Sulfite reductase [NADPH] flavoprotein alpha-component (cysJ), Escherichia coli

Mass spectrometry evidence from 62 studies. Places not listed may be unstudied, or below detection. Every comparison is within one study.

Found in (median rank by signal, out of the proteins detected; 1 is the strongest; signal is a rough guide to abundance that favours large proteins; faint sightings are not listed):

  cultured cells (Escherichia coli with Piromyces finnis)	#290 of 1600 (1 study)
  cultured cells	#450 of 1700 (54 studies, middle half 240 to 770)
  biofilm	#690 of 2100 (2 studies, 610 to 770)
  cultured cells (Escherichia coli with Escherichia phage hildybeyeler)	#790 of 2400 (1 study)
  adhered cells	#520 of 1000 (1 study)

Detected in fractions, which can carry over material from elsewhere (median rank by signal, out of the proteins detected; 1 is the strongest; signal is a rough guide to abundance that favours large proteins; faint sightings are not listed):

  cultured cells, soluble high molecular weight fraction	#140 of 1800 (1 study)
  cultured cells, OOPS interphase	#200 of 1100 (1 study)
  culture medium (Escherichia phage lambda with Escherichia coli)	#270 of 1500 (1 study)
  cultured cells, soluble fraction	#360 of 2100 (1 study)
  cultured cells, protein aggregates	#440 of 2400 (1 study)
  cultured cells, insoluble fraction	#540 of 2100 (1 study)

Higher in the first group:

  Escherichia coli BW25113 cultures carrying the pMW118 vector; ssrA deletion vs wild type, both with pMW118 vector: 1.6× (n=3)
  Escherichia coli W3110 Δrha cells carrying a rhamnose-inducible expression vector, grown in LB; periplasmic hGH production (DsbA signal peptide) vs empty vector: 2.3× (n=3)
  Escherichia coli W3110 Δrha cells carrying a rhamnose-inducible expression vector, grown in LB; periplasmic hGH production (OmpA signal peptide) vs empty vector: 1.7× (n=3)
  Escherichia coli MG1655 cultures grown to mid-log phase; relA spoT double mutant vs wild type: 1.9× (n=3)
  Escherichia coli K-12 MG1655 cultures; 5x rnpA49 amplification vs rnpA49 parent, both at 30 C: 1.8× (n=2)
  Escherichia coli K-12 MG1655 cultures; 5x rnpA49 amplification vs rnpA49 parent, both at 40 C: 1.4× (n=2)
  Escherichia coli BLR(DE3) cells grown in Luria Bertani broth; stationary phase (22 h) vs exponential phase (3 h): 2.3× (n=5)
  engineered fermentation-deficient Escherichia coli CM15 strain expressing the rBOX fatty-alcohol pathway, grown on glucose in M9 medium; evolved clones after 18 rounds of adaptive evolution vs starting unevolved strain: 2× (n=3)
  human SNU-C5 colorectal cancer cells; EPEC-1 infection (2 h) vs uninfected: 6.2× (n=2)
  human SNU-C5 colorectal cancer cells; EPEC-1 TirAA infection (2 h) vs uninfected: 5.6× (n=2)

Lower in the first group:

  uropathogenic Escherichia coli CFT073 cells grown in MOPS glucose minimal medium; fur deletion vs wild type, anaerobic growth: 1.8× (n=3)
  uropathogenic Escherichia coli CFT073 cells grown in MOPS glucose minimal medium; fur ryhB double deletion vs wild type, anaerobic growth: 2× (n=3)
  Escherichia coli K-12 MG1655 cells grown in MOPS glucose minimal medium; fur deletion vs wild type, anaerobic growth: 2.1× (n=3)
  Escherichia coli K-12 MG1655 cells grown in MOPS glucose minimal medium; fur deletion vs wild type, aerobic growth: 1.9× (n=3)
  Escherichia coli K-12 cells growing in LB; 90 min outgrowth vs stationary phase (0 min): 5.6× (n=2)
  Escherichia coli K-12 DH5α cells grown in M9LB medium; exponential phase vs lag phase: 1.6× (n=3)
  OOPS interphase (protein-RNA adducts) from UV-cross-linked Escherichia coli K-12 DH5α cells grown in M9LB medium; exponential phase vs lag phase: 1.4× (n=3)
  Escherichia coli K-12 MG1655 cells grown in Gutnick minimal medium and nitrogen-starved for 24 h; sdsR deletion vs wild type: 1.4× (n=3)
  Escherichia coli ATCC 25922 grown to early stationary phase in Mueller-Hinton broth; nitroxoline-resistant mutant M7 vs wild type: 1.6× (n=4)
  engineered formatotrophic Escherichia coli K4 strains; K4M* strain vs K4e parental strain: 1.6× (n=3)
  engineered formatotrophic Escherichia coli K4 strains; evolved K4Me1 vs K4e parental strain: 1.5× (n=3)
  Escherichia coli BW25113 cells grown in M9 minimal medium; glucose plus casamino acids vs glucose only, wild type: 2.2× (n=3)
  Escherichia coli BW25113 cells grown in M9 minimal medium; glucose plus casamino acids vs glucose only, argR deletion: 8× (n=3)
  Escherichia coli cells grown in M9 minimal medium; strain LY177 vs strain BW25113, both in glucose: 1.8× (n=3)
  Escherichia coli cells grown in M9 minimal medium; glucose plus casamino acids vs glucose only, strain LY177: 1.6× (n=3)